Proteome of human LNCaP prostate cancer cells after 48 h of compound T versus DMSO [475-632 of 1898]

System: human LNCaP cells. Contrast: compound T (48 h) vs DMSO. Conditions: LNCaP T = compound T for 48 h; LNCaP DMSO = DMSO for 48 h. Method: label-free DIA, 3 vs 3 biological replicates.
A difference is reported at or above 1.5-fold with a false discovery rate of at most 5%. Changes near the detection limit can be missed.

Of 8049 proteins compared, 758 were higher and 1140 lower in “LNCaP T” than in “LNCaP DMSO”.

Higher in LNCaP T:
• ULBP1	1.9-fold, 3/3 agree
• FMO4	1.9-fold, 3/3 agree
• PIGG	1.9-fold, 3/3 agree
• MAN1A2	1.9-fold, 3/3 agree
• H1-10	1.9-fold, 3/3 agree
• SLC67A1	1.9-fold, 3/3 agree
• RETSAT	1.9-fold, 3/3 agree
• STT3A	1.9-fold, 3/3 agree
• SPIRE1	1.9-fold, 3/3 agree
• CMAS	1.8-fold, 3/3 agree
• MAP1B	1.8-fold, 3/3 agree
• ERGIC1	1.8-fold, 3/3 agree
• NUDT7	1.8-fold, 3/3 agree
• SFT2D2	1.8-fold, 3/3 agree
• TOR1AIP1	1.8-fold, 3/3 agree
• MANEA	1.8-fold, 3/3 agree
• TLCD1	1.8-fold, 3/3 agree
• SLC46A1	1.8-fold, 3/3 agree
• AFAP1	1.8-fold, 3/3 agree
• CES2	1.8-fold, 3/3 agree
• VDAC3	1.8-fold, 3/3 agree
• MKKS	1.8-fold, 3/3 agree
• HMGCL	1.8-fold, 3/3 agree
• PPM1L	1.8-fold, 3/3 agree
• APOD	1.8-fold, 3/3 agree
• TLCD4	1.8-fold, 3/3 agree
• ENTPD5	1.8-fold, 3/3 agree
• TMED10	1.8-fold, 3/3 agree
• ZFPL1	1.8-fold, 3/3 agree
• TMEM260	1.8-fold, 3/3 agree
• XYLT2	1.8-fold, 3/3 agree
• TMCO1	1.8-fold, 3/3 agree
• MAOA	1.8-fold, 3/3 agree
• CERS6	1.8-fold, 3/3 agree
• DOLK	1.8-fold, 3/3 agree
• PHF1	1.8-fold, 3/3 agree
• HYOU1	1.8-fold, 3/3 agree
• PCK2	1.8-fold, 3/3 agree
• ENTPD3	1.8-fold, 3/3 agree
• SYTL1	1.8-fold, 3/3 agree
• CYP2S1	1.8-fold, 3/3 agree
• ACAD11	1.8-fold, 3/3 agree
• WWOX	1.8-fold, 3/3 agree
• SEC61A1	1.8-fold, 3/3 agree
• RPN1	1.8-fold, 3/3 agree
• MOGS	1.8-fold, 3/3 agree
• RPN2	1.8-fold, 3/3 agree
• LONP2	1.8-fold, 3/3 agree
• HSPG2	1.8-fold, 3/3 agree
• AGPS	1.8-fold, 3/3 agree
• POMGNT2	1.8-fold, 3/3 agree
• TMX3	1.8-fold, 3/3 agree
• EBAG9	1.8-fold, 3/3 agree
• GLCE	1.8-fold, 3/3 agree
• KDSR	1.8-fold, 3/3 agree
• ACAA1	1.8-fold, 3/3 agree
• SEC61A2	1.8-fold, 3/3 agree
• STT3B	1.8-fold, 3/3 agree
• SLC29A3	1.8-fold, 3/3 agree
• SLC25A44	1.8-fold, 3/3 agree
• VDAC2	1.8-fold, 3/3 agree
• TMEM115	1.8-fold, 3/3 agree
• PIP4P2	1.8-fold, 3/3 agree
• ERLEC1	1.8-fold, 3/3 agree
• CYP20A1	1.8-fold, 3/3 agree
• ESYT1	1.8-fold, 3/3 agree
• C1GALT1	1.8-fold, 3/3 agree
• ARFRP1	1.8-fold, 3/3 agree
• AASS	1.8-fold, 3/3 agree
• CTBS	1.8-fold, 3/3 agree
• TMED3	1.8-fold, 3/3 agree
• PEX16	1.8-fold, 3/3 agree
• DBT	1.8-fold, 3/3 agree
• POMGNT1	1.8-fold, 3/3 agree
• ZMPSTE24	1.8-fold, 3/3 agree
• PXMP2	1.8-fold, 3/3 agree
• TM7SF2	1.8-fold, 3/3 agree
• CISD1	1.8-fold, 3/3 agree
• FAAH	1.8-fold, 3/3 agree

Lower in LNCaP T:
• FAM111B	2.9-fold, 3/3 agree
• POLE	2.9-fold, 3/3 agree
• STYX	2.9-fold, 3/3 agree
• C1orf43	2.9-fold, 3/3 agree
• UQCC5	2.9-fold, 3/3 agree
• ZNF680	2.8-fold, 3/3 agree
• CDC25C	2.8-fold, 3/3 agree
• PRRC2B	2.8-fold, 3/3 agree
• PATZ1	2.8-fold, 3/3 agree
• SCAPER	2.8-fold, 3/3 agree
• EEF2KMT	2.8-fold, 3/3 agree
• GSE1	2.8-fold, 3/3 agree
• POLR2I	2.8-fold, 3/3 agree
• SREBF1	2.8-fold, 3/3 agree
• ITM2C	2.8-fold, 2/2 agree
• NECTIN4	2.8-fold, 3/3 agree
• HJURP	2.8-fold, 2/2 agree
• NCBP2AS2	2.8-fold, 3/3 agree
• TSPYL1	2.8-fold, 3/3 agree
• LRRC26	2.8-fold, 3/3 agree
• NCAPD3	2.8-fold, 3/3 agree
• RB1	2.8-fold, 3/3 agree
• KLHL12	2.8-fold, 3/3 agree
• MIF4GD	2.8-fold, 3/3 agree
• TPRG1L	2.8-fold, 3/3 agree
• RUNDC1	2.8-fold, 3/3 agree
• COX18	2.8-fold, 3/3 agree
• NR2F6	2.7-fold, 3/3 agree
• NMNAT1	2.7-fold, 3/3 agree
• RRN3	2.7-fold, 3/3 agree
• CFAP298	2.7-fold, 3/3 agree
• RWDD2A	2.7-fold, 3/3 agree
• ESRRA	2.7-fold, 3/3 agree
• SENP6	2.7-fold, 3/3 agree
• BTBD2	2.7-fold, 3/3 agree
• CLSTN1	2.7-fold, 3/3 agree
• ELL	2.7-fold, 3/3 agree
• FBRS	2.7-fold, 3/3 agree
• KEAP1	2.7-fold, 3/3 agree
• UBE2G2	2.7-fold, 3/3 agree
• DNAJB6	2.7-fold, 3/3 agree
• FBXL6	2.7-fold, 3/3 agree
• CENPM	2.7-fold, 3/3 agree
• ZFP30	2.7-fold, 2/2 agree
• AURKA	2.7-fold, 3/3 agree
• TRIAP1	2.7-fold, 3/3 agree
• PLEKHM1	2.7-fold, 2/2 agree
• PEX7	2.7-fold, 3/3 agree
• POLDIP3	2.7-fold, 3/3 agree
• PTK7	2.7-fold, 3/3 agree
• TTF2	2.7-fold, 3/3 agree
• RAD18	2.7-fold, 3/3 agree
• MAD2L2	2.7-fold, 3/3 agree
• TSPYL4	2.6-fold, 3/3 agree
• ZNF724	2.6-fold, 2/2 agree
• FAM83D	2.6-fold, 3/3 agree
• TRIM68	2.6-fold, 3/3 agree
• TMEM242	2.6-fold, 3/3 agree
• RMI2	2.6-fold, 3/3 agree
• KCTD3	2.6-fold, 3/3 agree
• DNMT1	2.6-fold, 3/3 agree
• TFPI	2.6-fold, 3/3 agree
• ZNHIT6	2.6-fold, 3/3 agree
• SHCBP1	2.6-fold, 3/3 agree
• TBC1D9	2.6-fold, 2/2 agree
• CEP95	2.6-fold, 2/2 agree
• DDR1	2.6-fold, 3/3 agree
• TBX3	2.6-fold, 3/3 agree
• TLE5	2.6-fold, 3/3 agree
• RSAD1	2.6-fold, 3/3 agree
• KDM6A	2.6-fold, 3/3 agree
• GINM1	2.6-fold, 2/2 agree
• BTG3	2.6-fold, 2/2 agree
• ZNF428	2.6-fold, 3/3 agree
• KNSTRN	2.6-fold, 3/3 agree
• KLF13	2.5-fold, 2/2 agree
• ADAM22	2.5-fold, 3/3 agree
• ASB8	2.5-fold, 3/3 agree
• TTYH3	2.5-fold, 3/3 agree